**Homo sapiens TUBB6 Tubulin beta-6 chain (entries 1 to 280 of 1122)**

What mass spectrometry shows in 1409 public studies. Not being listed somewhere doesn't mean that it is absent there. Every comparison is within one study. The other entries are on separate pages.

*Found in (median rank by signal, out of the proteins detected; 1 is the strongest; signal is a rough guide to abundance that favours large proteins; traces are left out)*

* medulloblastoma tumor  no. 22 of 8300 (1 study)
* iPSC-derived midbrain progenitor cells  no. 20 of 6700 (1 study)
* brain organoids (Homo sapiens with Oropouche virus)  no. 21 of 5200 (1 study)
* temporal lobe  no. 18 of 3800 (1 study)
* HMy2.C1R cells  no. 27 of 7700 (1 study)
* amygdala  no. 13 of 1700 (1 study)
* LX-2 cells  no. 30 of 7300 (2 studies, 6 to 53)
* olfactory neuroepithelial cells  no. 20 of 2900 (1 study)
* medulloblastoma  no. 32 of 7700 (2 studies, 19 to 46)
* parietal cortex  no. 26 of 3700 (1 study)
* bronchial epithelial cells (Homo sapiens with Severe acute respiratory syndrome coronavirus 2)  no. 42 of 5400 (1 study)
* occipital cortex  no. 36 of 3800 (1 study)
* meibomian gland carcinoma cells  no. 40 of 3800 (1 study)
* iPSC-derived neurons  no. 54 of 6800 (6 studies, 12 to 310)
* bronchial epithelial cells (Homo sapiens with Severe acute respiratory syndrome-related coronavirus)  no. 50 of 5400 (1 study)
* iPSC-derived endothelial cells  no. 56 of 6700 (1 study)
* patient-derived tumoroids  no. 59 of 6600 (1 study)
* cortical plate  no. 39 of 2600 (1 study)
* A375R cells  no. 60 of 5600 (1 study)
* iPSC-derived midbrain dopaminergic neurons  no. 68 of 6800 (2 studies, 16 to 120)
* medulla oblongata  no. 46 of 2900 (1 study)
* endothelial colony forming cells  no. 88 of 8300 (1 study)
* dermal lymphatic endothelial cells  no. 67 of 4600 (1 study)
* kidney endothelial cells  no. 98 of 8500 (1 study)
* HFFF-TERT fibroblasts (Homo sapiens with human cytomegalovirus)  no. 86 of 5800 (1 study)
* BJ-5ta cells  no. 91 of 6400 (1 study)
* lung endothelial cells  no. 100 of 8500 (1 study)
* endometrium  no. 72 of 4000 (1 study)
* lung microvascular endothelial cells  no. 78 of 4600 (1 study)
* brain microvascular endothelial cells  no. 81 of 4900 (5 studies, 64 to 150)
* OVCAR-8 cells  no. 92 of 6000 (3 studies, 35 to 210)
* LPS141 cells  no. 97 of 6600 (1 study)
* keratinocytes  no. 77 of 4100 (6 studies, 16 to 2400)
* cardiac endothelial cells  no. 110 of 8400 (1 study)
* EA.hy926 cells  no. 110 of 7900 (2 studies, 60 to 170)
* BJ fibroblasts  no. 66 of 2500 (1 study)
* liver sinusoidal endothelial cells  no. 110 of 6800 (1 study)
* brain  no. 86 of 3800 (7 studies, 20 to 1500)
* BT12 cells  no. 68 of 2400 (1 study)
* brain endothelial cells  no. 130 of 8500 (1 study)
* liver endothelial cells  no. 130 of 8400 (1 study)
* SCaBER cells  no. 110 of 5400 (1 study)
* blood outgrowth endothelial cells  no. 140 of 8300 (1 study)
* LS174T cells  no. 120 of 6000 (1 study)
* aortic endothelial cells  no. 120 of 6100 (2 studies, 79 to 160)
* dentate gyrus  no. 110 of 4900 (1 study)
* iPSC-derived myoblasts  no. 120 of 5700 (1 study)
* hCMEC/D3 cells  no. 120 of 5500 (2 studies, 120 to 130)
* H1688 cells  no. 78 of 2200 (1 study)
* SiHa cells  no. 64 of 1400 (1 study)
* HBEC3-KT cells  no. 120 of 4600 (1 study)
* stratum corneum  no. 110 of 3500 (1 study)
* ReN-derived astrocytes  no. 88 of 2300 (1 study)
* MRC-5 cells (Homo sapiens with Simian adenovirus Y25 with Severe acute respiratory syndrome coronavirus 2)  no. 140 of 5900 (1 study)
* BT40 cells  no. 130 of 4600 (1 study)
* Patu-T cells  no. 98 of 2800 (1 study)
* fibroblasts (Homo sapiens with Murine respirovirus)  no. 160 of 7300 (1 study)
* pancreatic β-like cell spheroids  no. 92 of 2400 (1 study)
* hepatic stellate cells  no. 150 of 6400 (1 study)
* HFF-1 cells  no. 130 of 4700 (4 studies, 60 to 270)
* mesenchymal stem cells  no. 130 of 4800 (4 studies, 50 to 1400)
* A1847 cells  no. 130 of 4400 (1 study)
* H1299 cells  no. 160 of 7300 (3 studies, 76 to 240)
* DKFZ-BT40 cells  no. 150 of 5600 (1 study)
* cholangiocytes  no. 170 of 7500 (1 study)
* N/TERT keratinocytes  no. 140 of 4700 (1 study)
* C-33 A cells  no. 74 of 1400 (1 study)
* AGS cells  no. 150 of 5300 (3 studies, 95 to 170)
* HUVEC  no. 160 of 6000 (7 studies, 20 to 420)
* cardiac fibroblasts  no. 120 of 3200 (2 studies)
* adipose-derived stem cells  no. 120 of 3100 (1 study)
* right atrial appendage  no. 140 of 3900 (1 study)
* MRC-5 cells  no. 130 of 3500 (3 studies, 39 to 140)
* bone marrow mesenchymal progenitor cells  no. 130 of 3500 (1 study)
* AC16 cells  no. 180 of 6500 (2 studies, 160 to 190)
* HFF-1 cells (Homo sapiens with Human betaherpesvirus 5)  no. 160 of 5100 (1 study)
* hTERT-BJ-5ta fibroblasts  no. 110 of 2300 (1 study)
* HFF-1 cells (Homo sapiens with Monkeypox virus)  no. 120 of 3000 (1 study)
* EGI-1 cells  no. 170 of 5800 (1 study)
* astrocytes  no. 150 of 4000 (3 studies, 25 to 1200)
* dental pulp stem cells  no. 150 of 4400 (1 study)
* HGEK-16 gingival keratinocytes (Homo sapiens with Aggregatibacter aphrophilus with Aggregatibacter actinomycetemcomitans)  no. 130 of 3300 (1 study)
* skin organoid epidermis  no. 200 of 7100 (1 study)
* trophectoderm stem cells  no. 130 of 3000 (1 study)
* HPNE cells  no. 120 of 2600 (2 studies, 39 to 210)
* umbilical vein endothelial cells  no. 160 of 4100 (6 studies, 16 to 390)
* IMR-90 cells  no. 210 of 7500 (1 study)
* HSC-6 cells  no. 140 of 3200 (1 study)
* Huh-7 Lunet cells  no. 130 of 2700 (1 study)
* HGEK-16 gingival keratinocytes (Homo sapiens with Aggregatibacter actinomycetemcomitans)  no. 140 of 3300 (1 study)
* articular chondrocytes  no. 160 of 4000 (2 studies, 49 to 260)
* dermal fibroblasts  no. 180 of 5300 (10 studies, middle half 130 to 220)
* trophectoderm-like cells  no. 230 of 8600 (1 study)
* cancer-associated fibroblasts  no. 210 of 6700 (2 studies, 150 to 270)
* intestinal organoid monolayers (Homo sapiens with microbial community)  no. 200 of 6300 (1 study)
* PNT1A cells  no. 180 of 5300 (1 study)
* lentoid bodies  no. 240 of 8700 (1 study)
* Ishikawa cells  no. 190 of 5400 (2 studies, 50 to 320)
* HGEK-16 gingival keratinocytes (Homo sapiens with Aggregatibacter aphrophilus)  no. 150 of 3300 (1 study)
* cardiac microtissue  no. 150 of 3300 (1 study)
* intrahepatic cholangiocarcinoma cell lines  no. 140 of 2700 (1 study)
* iPSC-derived astrocytes  no. 220 of 6800 (4 studies, 68 to 3300)
* skin fibroblasts  no. 170 of 4100 (9 studies, middle half 120 to 190)
* ECRF24 cells  no. 150 of 3300 (1 study)
* lung fibroblasts on scaffold  no. 53 of 390 (1 study)
* mature monocyte-derived dendritic cells (Homo sapiens with human herpesvirus 2)  no. 170 of 3800 (1 study)
* cultured adipocytes  no. 210 of 6000 (1 study)
* HGEK-16 gingival keratinocytes  no. 150 of 3100 (1 study)
* foreskin fibroblasts  no. 150 of 3000 (3 studies, 110 to 890)
* bone marrow mesenchymal stem cells  no. 180 of 4000 (3 studies, 160 to 340)
* coronary artery smooth muscle cells  no. 170 of 3600 (2 studies, 150 to 190)
* MAST109 cells  no. 260 of 8700 (1 study)
* HMEC-1 cells  no. 160 of 3300 (1 study)
* urothelial cells (Homo sapiens with BK polyomavirus)  no. 250 of 7500 (1 study)
* urothelial cells  no. 250 of 7500 (1 study)
* trigeminal ganglion  no. 140 of 2300 (1 study)
* NCI-H1650 cells  no. 170 of 3300 (1 study)
* SCC-25 cells  no. 170 of 3300 (1 study)
* IMR-32 cells  no. 170 of 3200 (1 study)
* WI-38 cells  no. 150 of 2500 (1 study)
* HCC827 cells  no. 200 of 4500 (2 studies, 33 to 370)
* bone marrow mesenchymal stromal cells  no. 210 of 4800 (2 studies, 140 to 290)
* myoblasts  no. 160 of 2700 (2 studies, 120 to 200)
* A673 cells  no. 240 of 5900 (2 studies, 150 to 320)
* SNU-475 cells  no. 98 of 1000 (1 study)
* mature monocyte-derived dendritic cells  no. 190 of 3800 (1 study)
* naive pluripotent stem cells  no. 210 of 4300 (1 study)
* ventricular zone  no. 160 of 2600 (1 study)
* cardiac organoids  no. 220 of 5000 (2 studies, 43 to 410)
* HFFF-TERT fibroblasts  no. 270 of 6900 (2 studies)
* coronary artery endothelial cells  no. 200 of 3900 (4 studies, 120 to 260)
* HFE cells  no. 130 of 1700 (1 study)
* bone marrow stromal cells  no. 170 of 2800 (2 studies, 41 to 310)
* gingival fibroblasts (Homo sapiens with Human alphaherpesvirus 1)  no. 240 of 5200 (1 study)
* ARPE-19 cells  no. 270 of 6600 (2 studies, 260 to 280)
* sensorimotor cortex  no. 190 of 3200 (1 study)
* appendix  no. 150 of 2000 (1 study)
* monocyte-derived mature dendritic cells  no. 210 of 3900 (1 study)
* middle temporal gyrus  no. 190 of 3200 (1 study)
* cytotrophoblast progenitor cells  no. 180 of 2900 (1 study)
* myotubes  no. 170 of 2500 (3 studies, 130 to 180)
* BEAS-2B cells  no. 250 of 5100 (2 studies, 130 to 360)
* seminal vesicle  no. 150 of 1800 (1 study)
* monocyte-derived mature dendritic cells (Homo sapiens with Human alphaherpesvirus 2)  no. 220 of 3900 (1 study)
* endometrial stromal cells  no. 120 of 1300 (1 study)
* monocyte-derived mature dendritic cells (Homo sapiens with Human alphaherpesvirus 1)  no. 220 of 3900 (1 study)
* NT2 cells  no. 270 of 6100 (2 studies, 170 to 380)
* HFFF-TERT fibroblasts (Homo sapiens with Vaccinia virus)  no. 290 of 6900 (2 studies)
* Mast97 cells  no. 330 of 8700 (1 study)
* HT-29 cells  no. 330 of 8300 (4 studies, 24 to 1300)
* HCC38 cells  no. 110 of 960 (1 study)
* colon cancer cells  no. 280 of 6100 (1 study)
* mature monocyte-derived dendritic cells (Homo sapiens with human herpesvirus 1)  no. 220 of 3800 (1 study)
* HFFF-TERT fibroblasts (Homo sapiens with Human betaherpesvirus 5)  no. 310 of 7000 (2 studies, 260 to 350)
* renal proximal tubular epithelial cells (Homo sapiens with BK polyomavirus)  no. 320 of 7500 (1 study)
* myoblasts (Homo sapiens with Zika virus)  no. 220 of 3300 (1 study)
* WPMY-1 cells  no. 210 of 3100 (1 study)
* SQ20B cells  no. 220 of 3200 (1 study)
* renal proximal tubular epithelial cells  no. 330 of 7500 (1 study)
* H4 cells  no. 270 of 5100 (1 study)
* myospheres  no. 190 of 2500 (1 study)
* pancreatic cancer cells  no. 300 of 6300 (3 studies, 96 to 1700)
* SK-MEL-239 cells  no. 260 of 4700 (1 study)
* menstrual blood-derived mesenchymal stem cells  no. 140 of 1300 (1 study)
* MCF7-TR cells  no. 220 of 3100 (1 study)
* anus  no. 200 of 2600 (1 study)
* KCNR cells  no. 370 of 8700 (1 study)
* H226 cells  no. 220 of 3100 (1 study)
* epithelium overlying fibroblastic foci  no. 200 of 2500 (1 study)
* tumor pericytes  no. 300 of 5600 (1 study)
* iPSC-derived cardioids  no. 270 of 4600 (1 study)
* AC16 cells (Homo sapiens with Severe acute respiratory syndrome coronavirus 2)  no. 260 of 4400 (1 study)
* placenta barrier model  no. 340 of 7000 (1 study)
* SNU-387 cells  no. 320 of 6300 (2 studies, 290 to 350)
* Caki-1 cells  no. 190 of 2200 (3 studies, 170 to 260)
* gastric tumor stroma  no. 160 of 1500 (1 study)
* HPDE cells  no. 210 of 2500 (1 study)
* Huh1 cells  no. 310 of 5900 (2 studies, 67 to 560)
* olfactory bulb  no. 230 of 3000 (2 studies, 160 to 290)
* MOLM-13 cells  no. 320 of 5800 (3 studies, 280 to 1100)
* fibroblasts  no. 320 of 5700 (6 studies, 160 to 1500)
* HT-1080 cells  no. 300 of 5000 (5 studies, 210 to 880)
* Ewing sarcoma cells  no. 360 of 7300 (1 study)
* skeletal muscle myotubes  no. 250 of 3400 (2 studies, 230 to 260)
* bronchial epithelial cells  no. 260 of 3700 (3 studies, 45 to 780)
* neuroepithelial stem cells  no. 240 of 3200 (1 study)
* BLM cells  no. 370 of 7700 (1 study)
* fibroblasts (Homo sapiens with human cytomegalovirus)  no. 360 of 6600 (1 study)
* U-87 MG cells  no. 320 of 5200 (4 studies, 96 to 1100)
* NCH82 cells  no. 230 of 2600 (1 study)
* 143B cells  no. 300 of 4500 (1 study)
* esophageal epithelium  no. 230 of 2500 (1 study)
* KGN cells  no. 290 of 4100 (3 studies, 25 to 350)
* RCC4 cells  no. 360 of 6300 (1 study)
* 1321N1 cells  no. 480 of 11000 (1 study)
* Huh7 cells (Homo sapiens with Poliovirus)  no. 200 of 1800 (1 study)
* ovary  no. 290 of 3600 (2 studies, 140 to 440)
* UMRC-2 cells  no. 240 of 2400 (1 study)
* oral squamous cell carcinoma  no. 320 of 4600 (1 study)
* trophoblast stem cells  no. 350 of 5200 (2 studies, 280 to 430)
* hTERT RPE-1 cells  no. 410 of 7100 (3 studies, 12 to 1000)
* brown adipocytes  no. 270 of 3100 (1 study)
* osteoblasts  no. 420 of 7100 (1 study)
* Merkel cell carcinoma xenograft tumor (Homo sapiens with Mus musculus)  no. 520 of 11000 (1 study)
* DKFZ-BT66 cells  no. 380 of 5700 (1 study)
* T-REx-293 cells  no. 430 of 7100 (2 studies, 310 to 540)
* epidermis of skin equivalent  no. 310 of 3700 (1 study)
* stem cell-derived islets  no. 350 of 4700 (1 study)
* bone marrow-derived mesenchymal stromal cells  no. 130 of 650 (1 study)
* BeWo b30 cells  no. 330 of 4000 (1 study)
* ES-2 cells  no. 360 of 4800 (1 study)
* tumor-associated macrophages  no. 350 of 4700 (2 studies, 310 to 400)
* internal thoracic artery endothelial cells  no. 290 of 3000 (1 study)
* RPE1 cells  no. 280 of 3000 (6 studies, 61 to 320)
* gastric tumor tissue  no. 200 of 1500 (1 study)
* hESC-derived organoids  no. 450 of 7200 (1 study)
* HFE145 cells  no. 260 of 2400 (1 study)
* MO3.13 cells  no. 230 of 1800 (4 studies, 67 to 1000)
* ERα-CALUX cells  no. 370 of 4700 (1 study)
* NCI-H660 cells  no. 520 of 9500 (1 study)
* JHOC-5 cells  no. 450 of 6900 (2 studies, 120 to 780)
* Huh7 cells (Homo sapiens with Zika virus)  no. 230 of 1800 (1 study)
* RPTEC/TERT1 cells  no. 320 of 3300 (2 studies, 310 to 330)
* HUVEC-CS cells  no. 430 of 5900 (1 study)
* iPSC-derived cardiomyocytes  no. 380 of 4600 (8 studies, middle half 240 to 450)
* U2OS cells  no. 390 of 4800 (20 studies, middle half 130 to 800)
* SIG-M5 cells  no. 440 of 5800 (1 study)
* NCI-H838 cells  no. 320 of 3100 (1 study)
* mammary gland  no. 180 of 950 (1 study)
* luminal progenitor cells  no. 440 of 5800 (1 study)
* OV81.2 cells  no. 490 of 7200 (1 study)
* SKOV3-IP1 cells  no. 460 of 6300 (1 study)
* THP-1 cells (Homo sapiens with Semliki Forest virus)  no. 410 of 4900 (1 study)
* exocrine pancreas  no. 480 of 6700 (1 study)
* 786-O cells  no. 260 of 1900 (2 studies, 240 to 280)
* MIA PaCa-2 cells  no. 430 of 5100 (13 studies, middle half 320 to 820)
* teratoma  no. 350 of 3400 (1 study)
* iPSC-derived cardiac cells  no. 500 of 6800 (1 study)
* adrenal gland  no. 480 of 6300 (3 studies, 130 to 980)
* THP-1 macrophages (Homo sapiens with Vaccinia virus)  no. 520 of 7200 (1 study)
* vestibular schwannoma  no. 140 of 530 (1 study)
* mitral valve  no. 340 of 3000 (1 study)
* imBMEP-A cells  no. 370 of 3500 (1 study)
* lymphoma cell lines  no. 590 of 9100 (1 study)
* myocardium  no. 330 of 2800 (1 study)
* SK-HEP-1 cells  no. 380 of 3600 (1 study)
* OVCAR-3 cells  no. 540 of 7300 (3 studies, 150 to 1200)
* fibroblastic foci  no. 290 of 2000 (2 studies, 120 to 450)
* THP-1 cells  no. 430 of 4400 (20 studies, middle half 340 to 580)
* subcutaneous adipose tissue  no. 360 of 3100 (4 studies, 290 to 460)
* U251 cells  no. 480 of 5400 (3 studies, 360 to 940)
* LN-18 cells  no. 310 of 2300 (1 study)
* DU145 cells  no. 510 of 6200 (2 studies, 280 to 750)
* epithelial cells  no. 350 of 2900 (1 study)
* temporal artery  no. 420 of 4200 (1 study)
* K562 cells  no. 500 of 5900 (24 studies, middle half 260 to 890)
* MCF10A cells  no. 390 of 3400 (11 studies, middle half 210 to 640)
* PANC-1 cells  no. 490 of 5300 (9 studies, middle half 220 to 730)
* thyroid  no. 300 of 1900 (3 studies, 290 to 1000)
* Tig120 fibroblasts  no. 390 of 3500 (1 study)
* HMC3 cells  no. 610 of 8100 (2 studies, 320 to 900)
* choroid plexus organoids  no. 540 of 6300 (1 study)
* aortic smooth muscle cells  no. 500 of 5300 (1 study)
* Hs 578T cells  no. 520 of 5600 (2 studies, 310 to 730)
* THP-1 cells (Homo sapiens with Mycobacterium marinum)  no. 390 of 3100 (1 study)
* MelJuSo cells  no. 500 of 5000 (2 studies, 320 to 690)
* NCI-H292 cells  no. 320 of 2000 (1 study)
* SK-MEL-147 cells  no. 640 of 8000 (1 study)
* circulating osteoprogenitor cells  no. 380 of 2900 (1 study)
* CHP-212 cells  no. 320 of 1900 (1 study)
* A2780 cells  no. 570 of 6100 (4 studies, 550 to 1200)
* H292 cells  no. 300 of 1700 (1 study)
* A549 cells (Homo sapiens with Influenza B virus)  no. 540 of 5300 (1 study)
* C-28/I2 cells  no. 450 of 3800 (1 study)
* HCT-15 cells  no. 560 of 5900 (2 studies, 26 to 1100)
* HK-2 cells  no. 500 of 4600 (2 studies, 130 to 880)
* femoral artery  no. 450 of 3600 (1 study)
* proximal tubular epithelial cells  no. 590 of 6400 (1 study)
* A375 cells  no. 580 of 5800 (15 studies, middle half 330 to 950)
* ACHN cells  no. 450 of 3400 (1 study)